== ATP5S – ATP synthase, H+ transporting, mitochondrial Fo complex subunit s (factor B), Gallus gallus ==

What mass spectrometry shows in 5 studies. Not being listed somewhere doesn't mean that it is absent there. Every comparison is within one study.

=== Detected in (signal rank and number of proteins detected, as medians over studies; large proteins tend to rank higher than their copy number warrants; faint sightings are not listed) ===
liver — no. 2800 of 5300 (1 study)
chondrogenic micromass culture — no. 3100 of 5900 (1 study)
brain — no. 3900 of 6300 (1 study)

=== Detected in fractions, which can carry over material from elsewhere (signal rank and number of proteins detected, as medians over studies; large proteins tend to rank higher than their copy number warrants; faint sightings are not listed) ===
DT40 cells, chromatin — no. 310 of 4200 (1 study)

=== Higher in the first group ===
day 15 vs day 1 of chondrogenic culture — chondrogenic micromass cultures from chicken embryonic limb bud chondroprogenitor cells — 1.6-fold (n=3)
day 6 vs day 1 of chondrogenic culture — chondrogenic micromass cultures from chicken embryonic limb bud chondroprogenitor cells — 1.8-fold (n=3)

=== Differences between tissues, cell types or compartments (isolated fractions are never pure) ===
migrasomes (trypsin) vs cell body — Gallus gallus embryo cells — 2.1-fold higher (n=2)